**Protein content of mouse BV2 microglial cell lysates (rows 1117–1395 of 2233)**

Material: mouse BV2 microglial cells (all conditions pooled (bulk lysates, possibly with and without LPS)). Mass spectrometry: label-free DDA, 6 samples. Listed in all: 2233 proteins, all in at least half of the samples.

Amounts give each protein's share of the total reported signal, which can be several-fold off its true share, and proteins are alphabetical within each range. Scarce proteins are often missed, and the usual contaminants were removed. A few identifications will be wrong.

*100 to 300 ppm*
Abcd3 ATP-binding cassette sub-family D member 3 [P55096]
Abcf2 ATP-binding cassette sub-family F member 2 [Q99LE6]
Acaa2 3-ketoacyl-CoA thiolase, mitochondrial [Q8BWT1]
Acadl Long-chain specific acyl-CoA dehydrogenase, mitochondrial [P51174]
Acin1 Apoptotic chromatin condensation inducer in the nucleus [Q9JIX8]
Acsl1 Long-chain-fatty-acid--CoA ligase 1 [P41216]
Acsl4 Long-chain-fatty-acid--CoA ligase 4 [Q9QUJ7]
Actl6a Actin-like protein 6A [Q9Z2N8]
Acyp1 Acylphosphatase-1 [P56376]
Agfg1 Arf-GAP domain and FG repeat-containing protein 1 [Q8K2K6]
Amdhd2 N-acetylglucosamine-6-phosphate deacetylase [Q8JZV7]
Anxa11 Annexin A11 [P97384]
Atp5mg ATP synthase F(0) complex subunit g, mitochondrial [Q9CPQ8]
Bag6 Large proline-rich protein BAG6 [Q9Z1R2]
Camk2d Calcium/calmodulin-dependent protein kinase type II subunit delta [Q6PHZ2]
Capns1 Calpain small subunit 1 [O88456]
Cars1 Cysteine--tRNA ligase, cytoplasmic [Q9ER72]
Cfdp1 Craniofacial development protein 1 [O88271]
Chchd3 MICOS complex subunit Mic19 [Q9CRB9]
Chchd4 Mitochondrial intermembrane space import and assembly protein 40 [Q8VEA4]
Chmp2a Charged multivesicular body protein 2a [Q9DB34]
Chordc1 Cysteine and histidine-rich domain-containing protein 1 [Q9D1P4]
Ciao1 Probable cytosolic iron-sulfur protein assembly protein CIAO1 [Q99KN2]
Cnot2 CCR4-NOT transcription complex subunit 2 [Q8C5L3]
Comt Catechol O-methyltransferase [O88587]
Cops8 COP9 signalosome complex subunit 8 [Q8VBV7]
Cryz Quinone oxidoreductase [P47199]
Csk Tyrosine-protein kinase CSK [P41241]
Csnk2a2 Casein kinase II subunit alpha' [O54833]
Cstf2 Cleavage stimulation factor subunit 2 [Q8BIQ5]
Ctps1 CTP synthase 1 [P70698]
Ctsc Dipeptidyl peptidase 1 [P97821]
Cyb5b Cytochrome b5 type B [Q9CQX2]
Cybb NADPH oxidase 2 [Q61093]
Ddi2 Protein DDI1 homolog 2 [A2ADY9]
Ddt D-dopachrome decarboxylase [O35215]
Ddx21 Nucleolar RNA helicase 2 [Q9JIK5]
Dnajc2 DnaJ homolog subfamily C member 2 [P54103]
Dpp7 Dipeptidyl peptidase 2 [Q9ET22]
Drg1 Developmentally-regulated GTP-binding protein 1 [P32233]
Edf1 Endothelial differentiation-related factor 1 [Q9JMG1]
Eif4g2 Eukaryotic translation initiation factor 4 gamma 2 [Q62448]
Eloc Elongin-C [P83940]
Emb Embigin [P21995]
Enoph1 Enolase-phosphatase E1 [Q8BGB7]
Esyt1 Extended synaptotagmin-1 [Q3U7R1]
Fam136a Protein FAM136A [Q9CR98]
Fblim1 Filamin-binding LIM protein 1 [Q71FD7]
Fth1 Ferritin heavy chain [P09528]
Fubp1 Far upstream element-binding protein 1 [Q91WJ8]
Fubp3 Far upstream element (FUSE) binding protein 3 [A2AJ72]
Glrx Glutaredoxin-1 [Q9QUH0]
Gls Glutaminase kidney isoform, mitochondrial [D3Z7P3]
Gtf2f2 General transcription factor IIF subunit 2 [Q8R0A0]
Gys1 Glycogen [starch] synthase, muscle [Q9Z1E4]
Hadh Hydroxyacyl-coenzyme A dehydrogenase, mitochondrial [Q61425]
Hk1 Hexokinase-1 [P17710]
Hmgcl Hydroxymethylglutaryl-CoA lyase, mitochondrial [P38060]
Hmox2 Heme oxygenase 2 [O70252]
Hpcal1/Hpca Hippocalcin-like protein 1 [P62748]
Hsd17b4 Peroxisomal multifunctional enzyme type 2 [P51660]
Hspa14 Heat shock 70 kDa protein 14 [Q99M31]
Igf2bp2 Insulin-like growth factor 2 mRNA-binding protein 2 [Q5SF07]
Igf2r Cation-independent mannose-6-phosphate receptor [Q07113]
Ilf2 Interleukin enhancer-binding factor 2 [Q9CXY6]
Impa1 Inositol monophosphatase 1 [O55023]
Ipo9 Importin-9 [Q91YE6]
Irf2bp2 Interferon regulatory factor 2-binding protein 2 [E9Q1P8]
Itgb1 Integrin beta-1 [P09055]
Kpna3 Importin subunit alpha-4 [O35344]
Kpna4 Importin subunit alpha-3 [O35343]
Lama3 Laminin subunit alpha-3 [Q61789]
Lamtor3 Ragulator complex protein LAMTOR3 [O88653]
Larp1 La-related protein 1 [Q6ZQ58]
Lmnb1 Lamin-B1 [P14733]
Lrrc47 Leucine-rich repeat-containing protein 47 [Q505F5]
Lrrfip1 Leucine-rich repeat flightless-interacting protein 1 [Q3UZ39]
Lsm12 Protein LSM12 [Q9D0R8]
Lsm4 U6 snRNA-associated Sm-like protein LSm4 [Q9QXA5]
Lsm6 U6 snRNA-associated Sm-like protein LSm6 [P62313]
Mapk14 Mitogen-activated protein kinase 14 [P47811]
Mapkapk2 MAP kinase-activated protein kinase 2 [P49138]
Mbnl1 Muscleblind-like protein 1 [Q9JKP5]
Mcm3 DNA replication licensing factor MCM3 [P25206]
Mcm4 DNA replication licensing factor MCM4 [P49717]
Mcm5 DNA replication licensing factor MCM5 [P49718]
Mcm6 DNA replication licensing factor MCM6 [P97311]
Mcm7 DNA replication licensing factor MCM7 [Q61881]
Memo1 Protein MEMO1 [Q91VH6]
Mlec Malectin [Q6ZQI3]
Myh2/Myh8/Myh4/… Myosin-2 [G3UW82]
Naa10 N-alpha-acetyltransferase 10 [Q9QY36]
Naa25 N-alpha-acetyltransferase 25, NatB auxiliary subunit [Q8BWZ3]
Naga Alpha-N-acetylgalactosaminidase [Q9QWR8]
Ncbp1 Nuclear cap-binding protein subunit 1 [Q3UYV9]
Ndufv1 NADH dehydrogenase [ubiquinone] flavoprotein 1, mitochondrial [Q91YT0]
Nif3l1 NIF3-like protein 1 [Q9EQ80]
Nln Neurolysin, mitochondrial [Q91YP2]
Npc2 NPC intracellular cholesterol transporter 2 [Q9Z0J0]
Nrdc Nardilysin [Q8BHG1]
Nt5c 5'(3')-deoxyribonucleotidase, cytosolic type [Q9JM14]
Nudcd1 NudC domain-containing protein 1 [Q6PIP5]
Nup62 Nuclear pore glycoprotein p62 [Q63850]
Nup93 Nuclear pore complex protein Nup93 [Q8BJ71]
Pck2 Phosphoenolpyruvate carboxykinase [GTP], mitochondrial [Q8BH04]
Pcmt1 Protein-L-isoaspartate(D-aspartate) O-methyltransferase [P23506]
Pfdn5 Prefoldin subunit 5 [Q9WU28]
Ppm1g Protein phosphatase 1G [Q61074]
Ppp5c Serine/threonine-protein phosphatase 5 [Q60676]
Prkar1a cAMP-dependent protein kinase type I-alpha regulatory subunit [Q9DBC7]
Prpf3 U4/U6 small nuclear ribonucleoprotein Prp3 [Q922U1]
Psmb10 Proteasome subunit beta type-10 [O35955]
Psmg3 Proteasome assembly chaperone 3 [Q9CZH3]
Ptrh2 Peptidyl-tRNA hydrolase 2, mitochondrial [Q8R2Y8]
Rad23a UV excision repair protein RAD23 homolog A [P54726]
Ralb Ras-related protein Ral-B [Q9JIW9]
Raly RNA-binding protein Raly [Q64012]
Ranbp3 Ran-binding protein 3 [Q9CT10]
Rhoa Transforming protein RhoA [Q9QUI0]
Rnaseh2a Ribonuclease H2 subunit A [Q9CWY8]
Rragc/Rragd Ras-related GTP-binding protein C [Q99K70]
Sar1b Small COPII coat GTPase SAR1B [Q9CQC9]
Sash3 SAM and SH3 domain-containing protein 3 [Q8K352]
Sbds Ribosome maturation protein SBDS [P70122]
Scamp1 Secretory carrier-associated membrane protein 1 [Q8K021]
Scamp3 Secretory carrier-associated membrane protein 3 [O35609]
Sdf2l1 Stromal cell-derived factor 2-like protein 1 [Q9ESP1]
Sec13 Protein SEC13 homolog [Q9D1M0]
Sec23b Protein transport protein Sec23B [Q9D662]
Sec61b Protein transport protein Sec61 subunit beta [Q9CQS8]
Sephs1 Selenide, water dikinase 1 [Q8BH69]
Sf3a2 Splicing factor 3A subunit 2 [Q62203]
Sfxn3 Sideroflexin-3 [Q91V61]
Sgta Small glutamine-rich tetratricopeptide repeat-containing protein alpha [Q8BJU0]
Smap2 Stromal membrane-associated protein 2 [Q7TN29]
Sms Spermine synthase [P97355]
Sqstm1 Sequestosome-1 [Q64337]
Srp14 Signal recognition particle 14 kDa protein [P16254]
Srp19 Signal recognition particle 19 kDa protein [Q9D7A6]
Srp68 Signal recognition particle subunit SRP68 [Q8BMA6]
Srp72 Signal recognition particle subunit SRP72 [F8VQC1]
Srrm1 Serine/arginine repetitive matrix protein 1 [Q52KI8]
Stx12 Syntaxin-12 [Q9ER00]
Suclg2 Succinate--CoA ligase [GDP-forming] subunit beta, mitochondrial [Q9Z2I8]
Swap70 Switch-associated protein 70 [Q6A028]
Thumpd1 THUMP domain-containing protein 1 [Q99J36]
Tm9sf2 Transmembrane 9 superfamily member 2 [P58021]
Tm9sf4 Transmembrane 9 superfamily member 4 [Q8BH24]
Tmed4 Transmembrane emp24 domain-containing protein 4 [Q8R1V4]
Tmed5 Transmembrane emp24 domain-containing protein 5 [Q9CXE7]
Tmpo Lamina-associated polypeptide 2, isoforms beta/delta/epsilon/gamma [Q61029]
Tmx1 Thioredoxin-related transmembrane protein 1 [Q8VBT0]
Top1 DNA topoisomerase 1 [Q04750]
Tpd52 Tumor protein D52 [Q62393]
Tsnax Translin-associated protein X [Q9QZE7]
Tubb2a Tubulin beta-2A chain [Q7TMM9]
Txndc12 Thioredoxin domain-containing protein 12 [Q9CQU0]
Ube2m NEDD8-conjugating enzyme Ubc12 [P61082]
Umps Uridine 5'-monophosphate synthase [P13439]
Uso1 General vesicular transport factor p115 [Q9Z1Z0]
Vac14 Protein VAC14 homolog [Q80WQ2]
Vamp3/Vamp2 Vesicle-associated membrane protein 3 [P63024]
Washc2 WASH complex subunit 2 [Q6PGL7]
Xdh Xanthine dehydrogenase/oxidase [Q00519]
Znf622 Cytoplasmic 60S subunit biogenesis factor ZNF622 [Q91VY9]
Zranb2 Zinc finger Ran-binding domain-containing protein 2 [Q9R020]

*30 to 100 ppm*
Akap8 A-kinase anchor protein 8 [Q9DBR0]
Ampd2 AMP deaminase 2 [Q9DBT5]
Ap2s1 AP-2 complex subunit sigma [P62743]
Ap3m1 AP-3 complex subunit mu-1 [Q9JKC8]
Arglu1 Arginine and glutamate-rich protein 1 [Q3UL36]
Arl1 ADP-ribosylation factor-like protein 1 [P61211]
Arl3 ADP-ribosylation factor-like protein 3 [Q9WUL7]
Atp6v0a1 V-type proton ATPase 116 kDa subunit a 1 [Q9Z1G4]
Bcat2 Branched-chain-amino-acid aminotransferase, mitochondrial [O35855]
Cald1 Caldesmon 1 [Q8VCQ8]
Camk1 Calcium/calmodulin-dependent protein kinase type 1 [Q91YS8]
Casp8 Caspase-8 [O89110]
Cd2ap CD2-associated protein [Q9JLQ0]
Cluh Clustered mitochondria protein homolog [Q5SW19]
Coasy Bifunctional coenzyme A synthase [Q9DBL7]
Cpne3 Copine-3 [Q8BT60]
Cpsf3 Cleavage and polyadenylation specificity factor subunit 3 [Q9QXK7]
Cpsf6 Cleavage and polyadenylation specificity factor subunit 6 [Q6NVF9]
Ctbp1 C-terminal-binding protein 1 [O88712]
Ctbp2 C-terminal-binding protein 2 [P56546]
Cul4b Cullin-4B [A2A432]
Cwc27 Spliceosome-associated protein CWC27 homolog [Q3TKY6]
Ddx23 Probable ATP-dependent RNA helicase DDX23 [D3Z0M9]
Ddx46 Probable ATP-dependent RNA helicase DDX46 [Q569Z5]
Dlgap4 Disks large-associated protein 4 [B1AZP2]
Dnmt1 DNA (cytosine-5)-methyltransferase 1 [P13864]
Dph5 Diphthine methyl ester synthase [Q9CWQ0]
Elac2 Zinc phosphodiesterase ELAC protein 2 [Q80Y81]
Ensa Alpha-endosulfine [P60840]
Erap1 Endoplasmic reticulum aminopeptidase 1 [Q9EQH2]
Fam98b/Fam98a Protein FAM98B [Q80VD1]
G3bp2 Ras GTPase-activating protein-binding protein 2 [P97379]
Gclc Glutamate--cysteine ligase catalytic subunit [P97494]
Glrx5 Glutaredoxin-related protein 5, mitochondrial [Q80Y14]
Gmpr GMP reductase 1 [Q9DCZ1]
Gng2 Guanine nucleotide-binding protein G(I)/G(S)/G(O) subunit gamma-2 [P63213]
Gtf2f1 General transcription factor IIF subunit 1 [Q3THK3]
Hcfc1 Host cell factor 1 [Q61191]
Hdac2 Histone deacetylase 2 [P70288]
Hibadh 3-hydroxyisobutyrate dehydrogenase, mitochondrial [Q99L13]
Impa2 Inositol monophosphatase 2 [Q91UZ5]
Itgam Integrin alpha-M [P05555]
Lactb2 Endoribonuclease LACTB2 [Q99KR3]
Lyz2 Lysozyme C-2 [P08905]
Mat2b Methionine adenosyltransferase 2 subunit beta [Q99LB6]
Mcfd2 Multiple coagulation factor deficiency protein 2 homolog [Q8K5B2]
Mcl1 Induced myeloid leukemia cell differentiation protein Mcl-1 homolog [P97287]
Mcm2 DNA replication licensing factor MCM2 [P97310]
Msto1 Protein misato homolog 1 [Q2YDW2]
Mthfd1l Monofunctional C1-tetrahydrofolate synthase, mitochondrial [Q3V3R1]
Myo1e Unconventional myosin-Ie [E9Q634]
Niban2 Protein Niban 2 [Q8R1F1]
Nmt2 Glycylpeptide N-tetradecanoyltransferase 2 [O70311]
Nras/Kras GTPase NRas [P08556]
Nsdhl Sterol-4-alpha-carboxylate 3-dehydrogenase, decarboxylating [Q9R1J0]
Nudcd2 NudC domain-containing protein 2 [Q9CQ48]
Nudt2 Bis(5'-nucleosyl)-tetraphosphatase [asymmetrical] [P56380]
Oas3 2'-5'-oligoadenylate synthase 3 [Q8VI93]
Ogdh 2-oxoglutarate dehydrogenase complex component E1 [Q60597]
Pcnp PEST proteolytic signal-containing nuclear protein [Q6P8I4]
Pcyt1a/Pcyt1b Choline-phosphate cytidylyltransferase A [P49586]
Pdcd10 Programmed cell death protein 10 [Q8VE70]
Pdcd6 Programmed cell death protein 6 [P12815]
Pex19 Peroxisomal biogenesis factor 19 [Q8VCI5]
Pip4k2a Phosphatidylinositol 5-phosphate 4-kinase type-2 alpha [O70172]
Pitpna Phosphatidylinositol transfer protein alpha isoform [P53810]
Pitpnb Phosphatidylinositol transfer protein beta isoform [P53811]
Plod3 Multifunctional procollagen lysine hydroxylase and glycosyltransferase LH3 [Q9R0E1]
Pls3 Plastin-3 [Q99K51]
Pmm2 Phosphomannomutase 2 [Q9Z2M7]
Polr2h DNA-directed RNA polymerases I, II, and III subunit RPABC3 [Q923G2]
Ppih Peptidyl-prolyl cis-trans isomerase H [Q9D868]
Ppp1r2 Protein phosphatase inhibitor 2 [Q9DCL8]
Ppp3r1 Calcineurin subunit B type 1 [Q63810]
Prkar2a cAMP-dependent protein kinase type II-alpha regulatory subunit [P12367]
Prpf4 U4/U6 small nuclear ribonucleoprotein Prp4 [Q9DAW6]
Prpsap2 Phosphoribosyl pyrophosphate synthase-associated protein 2 [Q8R574]
Psip1 PC4 and SFRS1-interacting protein [Q99JF8]
Psmb5 Proteasome subunit beta type-5 [O55234]
Psmd9 26S proteasome non-ATPase regulatory subunit 9 [Q9CR00]
Psmg1 Proteasome assembly chaperone 1 [Q9JK23]
Psmg4 Proteasome assembly chaperone 4 [P0C7N9]
Pygb Glycogen phosphorylase, brain form [Q8CI94]
Qki KH domain-containing RNA-binding protein QKI [Q9QYS9]
Rbpj Recombining binding protein suppressor of hairless [P31266]
Rpa2 Replication protein A 32 kDa subunit [Q62193]
Rps6ka1 Ribosomal protein S6 kinase alpha-1 [P18653]
Sdhc Succinate dehydrogenase cytochrome b560 subunit, mitochondrial [Q9CZB0]
Septin9 Septin-9 [Q80UG5]
Sf3b4 Splicing factor 3B subunit 4 [Q8QZY9]
Sf3b6 Splicing factor 3B subunit 6 [P59708]
Slirp SRA stem-loop-interacting RNA-binding protein, mitochondrial [Q9D8T7]
Smu1 WD40 repeat-containing protein SMU1 [Q3UKJ7]
Spp1 Osteopontin [P10923]
Srprb Signal recognition particle receptor subunit beta [P47758]
Stom Stomatin [P54116]
Sucla2 Succinate--CoA ligase [ADP-forming] subunit beta, mitochondrial [Q9Z2I9]
Sumo1 Small ubiquitin-related modifier 1 [P63166]
Tigar Fructose-2,6-bisphosphatase TIGAR [Q8BZA9]
Timm8b Mitochondrial import inner membrane translocase subunit Tim8 B [P62077]
Tnpo3 Transportin-3 [Q6P2B1]
Tom1 Target of Myb1 membrane trafficking protein [O88746]
Uba3 NEDD8-activating enzyme E1 catalytic subunit [Q8C878]
Uggt1 UDP-glucose:glycoprotein glucosyltransferase 1 [Q6P5E4]
Usp39 Ubiquitin carboxyl-terminal hydrolase 39 [Q3TIX9]
Vma22 Vacuolar ATPase assembly protein VMA22 [Q8VE99]
Vps25 Vacuolar protein-sorting-associated protein 25 [Q9CQ80]
Vti1b Vesicle transport through interaction with t-SNAREs homolog 1B [O88384]
Was Actin nucleation-promoting factor WAS [P70315]
Wipf1 WAS/WASL-interacting protein family member 1 [Q8K1I7]
Xpot Exportin-T [Q9CRT8]
Ykt6 Synaptobrevin homolog YKT6 [Q9CQW1]
Zc3h15 Zinc finger CCCH domain-containing protein 15 [Q3TIV5]